# Proteome of human HDMB03 Group 3 medulloblastoma cells under control conditions (1 to 458 of 5043)

HDMB03 is a cultured cell line derived from a Group 3 medulloblastoma, an aggressive childhood brain tumour subtype. These are the control cells from a study that knocked down SMARCA4. SMARCA4 encodes BRG1, the ATPase that drives the SWI/SNF chromatin-remodelling complex and is often mutated in this tumour. Whole cells were lysed and measured by label-free data-independent acquisition.

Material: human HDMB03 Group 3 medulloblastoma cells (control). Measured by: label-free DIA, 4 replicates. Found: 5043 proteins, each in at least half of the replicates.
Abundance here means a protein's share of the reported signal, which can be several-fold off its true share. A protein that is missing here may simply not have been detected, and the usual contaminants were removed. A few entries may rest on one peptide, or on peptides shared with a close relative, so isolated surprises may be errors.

| symbol | protein id | amount (%) |
| --- | --- | --- |
| H2BC12/H2BC5/H2BC4/… | O60814 | 6.1 |
| H2AX | P16104 | 4.8 |
| H2AC20/H2AC18 | Q16777 | 3.5 |
| H4C1 | P62805 | 3.4 |
| H3C1 | P68431 | 1.9 |
| H1-2 | P16403 | 1.6 |
| HSPE1 | P61604 | 1.2 |
| ACTB/ACTG1 | P60709 | 1 |
| EEF1A1 | P68104 | 0.8 |
| HSP90AB1 | P08238 | 0.75 |
| TRAP1 | Q12931 | 0.72 |
| TUBA4A | P68366 | 0.7 |
| HSPD1 | P10809 | 0.66 |
| GAPDH | P04406 | 0.54 |
| HNRNPC | P07910 | 0.45 |
| TUBB | P07437 | 0.45 |
| PKM | P14618 | 0.45 |
| PPIA | P62937 | 0.44 |
| MIF | P14174 | 0.44 |
| PRDX1 | Q06830 | 0.44 |
| ENO1 | P06733 | 0.42 |
| NCL | P19338 | 0.4 |
| TUBA1A/TUBA1C | Q71U36 | 0.4 |
| LDHA | P00338 | 0.37 |
| STMN1 | P16949 | 0.36 |
| H2BC26 | Q8N257 | 0.35 |
| HSPA8 | P11142 | 0.35 |
| LDHB | P07195 | 0.32 |
| RAN | P62826 | 0.32 |
| NME1 | P15531 | 0.31 |
| TPI1 | P60174 | 0.31 |
| PTMA | P06454 | 0.3 |
| MDH1 | P40925 | 0.3 |
| HNRNPA2B1 | P22626 | 0.29 |
| GSTP1 | P09211 | 0.28 |
| YWHAE | P62258 | 0.28 |
| NPM1 | P06748 | 0.28 |
| MDH2 | P40926 | 0.27 |
| H2AZ1/H2AZ2 | P0C0S5 | 0.27 |
| HNRNPK | P61978 | 0.27 |
| HSP90AA1 | P07900 | 0.26 |
| HNRNPU | Q00839 | 0.26 |
| TUBB4B | P68371 | 0.25 |
| PGK1 | P00558 | 0.24 |
| RPS3 | P23396 | 0.23 |
| RPS8 | P62241 | 0.22 |
| RPLP2 | P05387 | 0.22 |
| YWHAQ | P27348 | 0.2 |
| RPS6 | P62753 | 0.2 |
| RPS27A | P62979 | 0.2 |
| CFL1 | P23528 | 0.2 |
| PGAM1 | P18669 | 0.2 |
| PCBP1 | Q15365 | 0.2 |
| RPL4 | P36578 | 0.2 |
| C1QBP | Q07021 | 0.2 |
| SFPQ | P23246 | 0.2 |
| HSPA1L | P34931 | 0.19 |
| HNRNPD | Q14103 | 0.19 |
| RPL27A | P46776 | 0.19 |
| HNRNPA1 | P09651 | 0.19 |
| PTGES3 | Q15185 | 0.19 |
| RPL29 | P47914 | 0.19 |
| ATP5F1A | P25705 | 0.19 |
| SUMO2 | P61956 | 0.19 |
| HSPA9 | P38646 | 0.18 |
| RPL6 | Q02878 | 0.18 |
| PHB1 | P35232 | 0.18 |
| SET | Q01105 | 0.17 |
| ALDOA | P04075 | 0.17 |
| RPL23A | P62750 | 0.17 |
| TPM2 | P07951 | 0.17 |
| CCT8 | P50990 | 0.16 |
| RPS5 | P46782 | 0.16 |
| RPS25 | P62851 | 0.16 |
| SLC25A5 | P05141 | 0.16 |
| HMGA1 | P17096 | 0.16 |
| RPS26 | P62854 | 0.16 |
| PHB2 | Q99623 | 0.16 |
| H3-7 | Q5TEC6 | 0.16 |
| RPS9 | P46781 | 0.15 |
| ATP5F1B | P06576 | 0.15 |
| EEF1G | P26641 | 0.15 |
| RPS16 | P62249 | 0.15 |
| RPL7 | P18124 | 0.15 |
| PRDX6 | P30041 | 0.14 |
| HSPA1A/HSPA1B | P0DMV8 | 0.14 |
| RPL17 | P18621 | 0.14 |
| ANP32A | P39687 | 0.14 |
| PFN1 | P07737 | 0.13 |
| PEBP1 | P30086 | 0.13 |
| SLC25A3 | Q00325 | 0.13 |
| RPS20 | P60866 | 0.13 |
| UCHL1 | P09936 | 0.13 |
| MARCKS | P29966 | 0.13 |
| PDIA3 | P30101 | 0.13 |
| SRSF3 | P84103 | 0.13 |
| HNRNPR | O43390 | 0.13 |
| RPL10 | P27635 | 0.13 |
| RPS18 | P62269 | 0.13 |
| RPL12 | P30050 | 0.13 |
| RAB1A | P62820 | 0.13 |
| RPS15A | P62244 | 0.13 |
| CS | O75390 | 0.13 |
| RPS13 | P62277 | 0.13 |
| CALR | P27797 | 0.12 |
| MACROH2A1 | O75367 | 0.12 |
| HNRNPF | P52597 | 0.12 |
| RPS10 | P46783 | 0.12 |
| PARP1 | P09874 | 0.12 |
| RPS2 | P15880 | 0.12 |
| HSP90B1 | P14625 | 0.12 |
| RPS11 | P62280 | 0.12 |
| RPL18 | Q07020 | 0.12 |
| RPS27 | P42677 | 0.12 |
| RPS28 | P62857 | 0.12 |
| ARHGDIA | P52565 | 0.12 |
| XRCC5 | P13010 | 0.12 |
| RPS14 | P62263 | 0.12 |
| HNRNPM | P52272 | 0.11 |
| RPL23 | P62829 | 0.11 |
| PAICS | P22234 | 0.11 |
| DPYSL5 | Q9BPU6 | 0.11 |
| RPL13 | P26373 | 0.11 |
| HSPA5 | P11021 | 0.11 |
| RPL36A | P83881 | 0.11 |
| RPL35 | P42766 | 0.11 |
| ILF2 | Q12905 | 0.11 |
| PDIA6 | Q15084 | 0.11 |
| SRSF6 | Q13247 | 0.11 |
| RPL26L1 | Q9UNX3 | 0.11 |
| TKT | P29401 | 0.11 |
| RPS4X | P62701 | 0.11 |
| RPS21 | P63220 | 0.11 |
| EEF2 | P13639 | 0.11 |
| EIF4A1 | P60842 | 0.1 |
| YWHAZ | P63104 | 0.1 |
| RSL1D1 | O76021 | 0.1 |
| MATR3 | P43243 | 0.1 |
| RPL10A | P62906 | 0.1 |
| RBMX | P38159 | 0.1 |
| DDX39B | Q13838 | 0.1 |
| RPSA | P08865 | 0.1 |
| RPL31 | P62899 | 0.1 |
| PHGDH | O43175 | 0.1 |
| RPL28 | P46779 | 0.1 |
| PCBP2 | Q15366 | 0.1 |
| DDX5 | P17844 | 0.1 |
| RPL27 | P61353 | 0.1 |
| VDAC2 | P45880 | 0.1 |
| RPS7 | P62081 | 0.099 |
| PARK7 | Q99497 | 0.098 |
| RPL7A | P62424 | 0.098 |
| PRDX2 | P32119 | 0.097 |
| SRPRA | P08240 | 0.097 |
| HMGB2 | P26583 | 0.097 |
| SRSF7 | Q16629 | 0.097 |
| SRSF1 | Q07955 | 0.095 |
| FUS | P35637 | 0.093 |
| RPS12 | P25398 | 0.093 |
| HNRNPH1 | P31943 | 0.092 |
| VDAC1 | P21796 | 0.092 |
| PA2G4 | Q9UQ80 | 0.092 |
| EEF1B2 | P24534 | 0.092 |
| HNRNPA3 | P51991 | 0.091 |
| NME2 | P22392 | 0.091 |
| HNRNPA0 | Q13151 | 0.091 |
| TXN | P10599 | 0.09 |
| PRDX3 | P30048 | 0.09 |
| RPL22 | P35268 | 0.089 |
| PPIB | P23284 | 0.088 |
| YBX1 | P67809 | 0.087 |
| FASN | P49327 | 0.087 |
| H2AC21 | Q8IUE6 | 0.087 |
| RPS3A | P61247 | 0.087 |
| RPLP0 | P05388 | 0.086 |
| STIP1 | P31948 | 0.086 |
| RPS19 | P39019 | 0.085 |
| FBL | P22087 | 0.085 |
| SRSF2 | Q01130 | 0.085 |
| HNRNPL | P14866 | 0.084 |
| RACK1 | P63244 | 0.084 |
| PCNA | P12004 | 0.084 |
| ACTA2/ACTG2/ACTC1 | P62736 | 0.084 |
| CLTC | Q00610 | 0.084 |
| EIF5A | P63241 | 0.084 |
| TUFM | P49411 | 0.084 |
| SYNCRIP | O60506 | 0.083 |
| ILF3 | Q12906 | 0.082 |
| HSPB1 | P04792 | 0.081 |
| FKBP4 | Q02790 | 0.08 |
| RPL36 | Q9Y3U8 | 0.08 |
| DHX9 | Q08211 | 0.08 |
| HMGB1 | P09429 | 0.08 |
| CCT2 | P78371 | 0.08 |
| RPL35A | P18077 | 0.079 |
| PPA1 | Q15181 | 0.079 |
| RPL34 | P49207 | 0.078 |
| CCT6A | P40227 | 0.078 |
| GLO1 | Q04760 | 0.078 |
| DDX21 | Q9NR30 | 0.078 |
| RHOA | P61586 | 0.077 |
| RPLP1 | P05386 | 0.077 |
| RPL14 | P50914 | 0.077 |
| BANF1 | O75531 | 0.077 |
| LRPPRC | P42704 | 0.077 |
| RPL8 | P62917 | 0.076 |
| NAT10 | Q9H0A0 | 0.076 |
| RPL11 | P62913 | 0.075 |
| SNRPB/SNRPN | P14678 | 0.075 |
| HINT1 | P49773 | 0.074 |
| CCT7 | Q99832 | 0.074 |
| PABPC1 | P11940 | 0.074 |
| PSAP | P07602 | 0.074 |
| XRCC6 | P12956 | 0.073 |
| CKMT1A | P12532 | 0.072 |
| EZR | P15311 | 0.072 |
| CCT4 | P50991 | 0.072 |
| RPL24 | P83731 | 0.072 |
| VCP | P55072 | 0.072 |
| RBBP4 | Q09028 | 0.071 |
| HMGN5 | P82970 | 0.071 |
| AHCY | P23526 | 0.071 |
| SNRPD2 | P62316 | 0.07 |
| VIM | P08670 | 0.07 |
| FAU | P62861 | 0.07 |
| ALYREF | Q86V81 | 0.07 |
| TMPO | P42166 | 0.07 |
| LMNB1 | P20700 | 0.069 |
| P4HB | P07237 | 0.069 |
| RPL13A | P40429 | 0.069 |
| YWHAG | P61981 | 0.068 |
| PDLIM1 | O00151 | 0.068 |
| PTMS | P20962 | 0.067 |
| SERBP1 | Q8NC51 | 0.067 |
| TCP1 | P17987 | 0.067 |
| H1-10 | Q92522 | 0.067 |
| SHMT2 | P34897 | 0.067 |
| HNRNPDL | O14979 | 0.066 |
| ANP32B | Q92688 | 0.066 |
| ALDH2 | P05091 | 0.066 |
| HMGN1 | P05114 | 0.066 |
| ERH | P84090 | 0.066 |
| RPL18A | Q02543 | 0.066 |
| RPL30 | P62888 | 0.065 |
| RPL15 | P61313 | 0.065 |
| HNRNPH3 | P31942 | 0.065 |
| RANBP1 | P43487 | 0.064 |
| SSBP1 | Q04837 | 0.064 |
| SNRPD1 | P62314 | 0.064 |
| SNU13 | P55769 | 0.064 |
| DEK | P35659 | 0.063 |
| YWHAB | P31946 | 0.063 |
| CANX | P27824 | 0.063 |
| CCT3 | P49368 | 0.063 |
| SSB | P05455 | 0.063 |
| OTX2 | P32243 | 0.062 |
| BSG | P35613 | 0.062 |
| RPL9 | P32969 | 0.062 |
| MARS1 | P56192 | 0.062 |
| EIF4B | P23588 | 0.062 |
| PSMA1 | P25786 | 0.062 |
| UBE2N | P61088 | 0.062 |
| NOLC1 | Q14978 | 0.062 |
| RPS23 | P62266 | 0.061 |
| FEN1 | P39748 | 0.061 |
| CCT5 | P48643 | 0.061 |
| CALM1/CALM2/CALM3 | P0DP23 | 0.061 |
| HDGF | P51858 | 0.06 |
| GDI2 | P50395 | 0.06 |
| HNRNPAB | Q99729 | 0.059 |
| ACLY | P53396 | 0.059 |
| MT-CO2 | P00403 | 0.059 |
| GANAB | Q14697 | 0.058 |
| FUBP1 | Q96AE4 | 0.058 |
| PRDX5 | P30044 | 0.057 |
| PTBP1 | P26599 | 0.057 |
| RCN1 | Q15293 | 0.057 |
| EIF4H | Q15056 | 0.057 |
| RPL19 | P84098 | 0.056 |
| RPL5 | P46777 | 0.056 |
| RPL3 | P39023 | 0.056 |
| U2AF1 | Q01081 | 0.056 |
| SOD1 | P00441 | 0.055 |
| TRIM28 | Q13263 | 0.055 |
| KPNB1 | Q14974 | 0.055 |
| DUT | P33316 | 0.054 |
| GTF2I | P78347 | 0.054 |
| EWSR1 | Q01844 | 0.054 |
| NAP1L1 | P55209 | 0.053 |
| BASP1 | P80723 | 0.053 |
| LRRC59 | Q96AG4 | 0.053 |
| ADH5 | P11766 | 0.053 |
| ARF5 | P84085 | 0.052 |
| TBCA | O75347 | 0.052 |
| AKR1B1 | P15121 | 0.051 |
| EIF6 | P56537 | 0.051 |
| CACYBP | Q9HB71 | 0.051 |
| RTN4 | Q9NQC3 | 0.051 |
| PRPS1 | P60891 | 0.051 |
| COX4I1 | P13073 | 0.051 |
| GOT2 | P00505 | 0.051 |
| ATP5MG | O75964 | 0.051 |
| UBE2I | P63279 | 0.05 |
| APEX1 | P27695 | 0.05 |
| GPI | P06744 | 0.05 |
| CUTA | O60888 | 0.049 |
| H1-5 | P16401 | 0.049 |
| PYCR1 | P32322 | 0.049 |
| EEF1D | P29692 | 0.049 |
| MRTO4 | Q9UKD2 | 0.049 |
| BMS1 | Q14692 | 0.049 |
| NPM3 | O75607 | 0.048 |
| ST13 | P50502 | 0.048 |
| TOP1 | P11387 | 0.048 |
| CTBP2 | P56545 | 0.048 |
| CBX3 | Q13185 | 0.048 |
| CLTA | P09496 | 0.047 |
| HADH | Q16836 | 0.047 |
| DDX17 | Q92841 | 0.047 |
| PAPSS1 | O43252 | 0.047 |
| ELAVL1 | Q15717 | 0.047 |
| SNRNP70 | P08621 | 0.046 |
| MRPL12 | P52815 | 0.046 |
| SUMF2 | Q8NBJ7 | 0.046 |
| PRKDC | P78527 | 0.046 |
| OGDH | Q02218 | 0.046 |
| SUB1 | P53999 | 0.046 |
| TMEM33 | P57088 | 0.046 |
| PIMREG | Q9BSJ6 | 0.046 |
| SND1 | Q7KZF4 | 0.046 |
| CYCS | P99999 | 0.046 |
| KHSRP | Q92945 | 0.046 |
| PRPF19 | Q9UMS4 | 0.045 |
| PDIA4 | P13667 | 0.045 |
| UBA1 | P22314 | 0.045 |
| CUL4A | Q13619 | 0.044 |
| CNBP | P62633 | 0.044 |
| SLC25A6 | P12236 | 0.044 |
| ANP32E | Q9BTT0 | 0.044 |
| HSPA4 | P34932 | 0.044 |
| SRP9 | P49458 | 0.044 |
| U2AF2 | P26368 | 0.044 |
| ATP5F1E/ATP5F1EP2 | P56381 | 0.044 |
| SRSF9 | Q13242 | 0.044 |
| NONO | Q15233 | 0.044 |
| ATP5PO | P48047 | 0.043 |
| MYH9 | P35579 | 0.043 |
| ATIC | P31939 | 0.043 |
| COX5A | P20674 | 0.043 |
| YBX3 | P16989 | 0.043 |
| NOP58 | Q9Y2X3 | 0.042 |
| TALDO1 | P37837 | 0.042 |
| RUVBL1 | Q9Y265 | 0.042 |
| NUDT21 | O43809 | 0.042 |
| RCC2 | Q9P258 | 0.042 |
| DYNLL2 | Q96FJ2 | 0.042 |
| ACAT1 | P24752 | 0.042 |
| HMGB3 | O15347 | 0.042 |
| MKI67 | P46013 | 0.042 |
| ASS1 | P00966 | 0.042 |
| COX5B | P10606 | 0.042 |
| CALU | O43852 | 0.041 |
| LTA4H | P09960 | 0.041 |
| PSMA7 | O14818 | 0.04 |
| NASP | P49321 | 0.04 |
| HSD17B10 | Q99714 | 0.04 |
| IARS1 | P41252 | 0.04 |
| MTHFD1 | P11586 | 0.04 |
| LARS1 | Q9P2J5 | 0.04 |
| VAPA | Q9P0L0 | 0.04 |
| RALY | Q9UKM9 | 0.04 |
| RPL37A | P61513 | 0.039 |
| FH | P07954 | 0.039 |
| ESD | P10768 | 0.039 |
| API5 | Q9BZZ5 | 0.039 |
| ERP29 | P30040 | 0.039 |
| SUMO1 | P63165 | 0.039 |
| SRM | P19623 | 0.039 |
| SAP18 | O00422 | 0.039 |
| SAR1A | Q9NR31 | 0.039 |
| HDAC2 | Q92769 | 0.039 |
| GRPEL1 | Q9HAV7 | 0.038 |
| EIF4A3 | P38919 | 0.038 |
| ATP5F1C | P36542 | 0.038 |
| TOP2A | P11388 | 0.038 |
| STOML2 | Q9UJZ1 | 0.038 |
| CAD | P27708 | 0.038 |
| CCAR2 | Q8N163 | 0.038 |
| IMPDH2 | P12268 | 0.038 |
| SRI | P30626 | 0.037 |
| FSIP2 | Q5CZC0 | 0.037 |
| CSE1L | P55060 | 0.037 |
| SLC25A22 | Q9H936 | 0.037 |
| EDF1 | O60869 | 0.037 |
| ACP1 | P24666 | 0.037 |
| LBR | Q14739 | 0.037 |
| SNRPA1 | P09661 | 0.037 |
| SOD2 | P04179 | 0.037 |
| RBM4 | Q9BWF3 | 0.037 |
| SAFB | Q15424 | 0.036 |
| GAA | P10253 | 0.036 |
| ATP5PD | O75947 | 0.036 |
| RPL39/RPL39P5 | P62891 | 0.036 |
| EIF3A | Q14152 | 0.036 |
| ATP5F1D | P30049 | 0.036 |
| KHDRBS1 | Q07666 | 0.036 |
| GART | P22102 | 0.035 |
| VARS1 | P26640 | 0.035 |
| TUBB2B | Q9BVA1 | 0.035 |
| LMAN1 | P49257 | 0.035 |
| KPNA2 | P52292 | 0.035 |
| DHX15 | O43143 | 0.035 |
| RPL38 | P63173 | 0.035 |
| RAC1 | P63000 | 0.035 |
| COTL1 | Q14019 | 0.035 |
| SLIRP | Q9GZT3 | 0.035 |
| EIF3G | O75821 | 0.035 |
| SARNP | P82979 | 0.035 |
| RPL21 | P46778 | 0.035 |
| TMEM109 | Q9BVC6 | 0.035 |
| MAP4 | P27816 | 0.035 |
| CKAP4 | Q07065 | 0.035 |
| BZW2 | Q9Y6E2 | 0.035 |
| EPRS1 | P07814 | 0.035 |
| DDX39A | O00148 | 0.035 |
| RAB11B | Q15907 | 0.035 |
| NUP93 | Q8N1F7 | 0.035 |
| TCERG1 | O14776 | 0.035 |
| TMA7B/TMA7 | A0A024R1R8 | 0.035 |
| SH3BGRL | O75368 | 0.034 |
| RBM14 | Q96PK6 | 0.034 |
| MTHFD2 | P13995 | 0.034 |
| DARS1 | P14868 | 0.034 |
| CORO1C | Q9ULV4 | 0.034 |
| SMC1A | Q14683 | 0.034 |
| NDUFAF2 | Q8N183 | 0.034 |
| RAB7A | P51149 | 0.033 |
| RPS17 | P08708 | 0.033 |
| SNRPGP15/SNRPG | A8MWD9 | 0.033 |
| ATP5PF | P18859 | 0.033 |
| GSTO1 | P78417 | 0.033 |
| NOP56 | O00567 | 0.033 |
| SORD | Q00796 | 0.033 |
| IMMT | Q16891 | 0.033 |
| SNRPF | P62306 | 0.033 |
| BCLAF1 | Q9NYF8 | 0.033 |
| UBE2L3 | P68036 | 0.033 |
| PSIP1 | O75475 | 0.033 |
| PPP1CB | P62140 | 0.033 |
| ACTN4 | O43707 | 0.033 |
| RARS1 | P54136 | 0.032 |
| COX6C | P09669 | 0.032 |
| PES1 | O00541 | 0.032 |
| TMEM97 | Q5BJF2 | 0.032 |
| CDC42 | P60953 | 0.032 |
| CAPZA2 | P47755 | 0.032 |
| RBM39 | Q14498 | 0.032 |
| KTN1 | Q86UP2 | 0.032 |

Core and linker histones lead the list, as expected for a whole-cell lysate of rapidly dividing cells, followed by chaperones, cytoskeletal proteins and glycolytic enzymes such as GAPDH, PKM, ENO1, LDHA, TPI1 and PGK1. Stathmin and nucleolar proteins such as nucleolin and nucleophosmin also rank highly, consistent with proliferating tumour cells.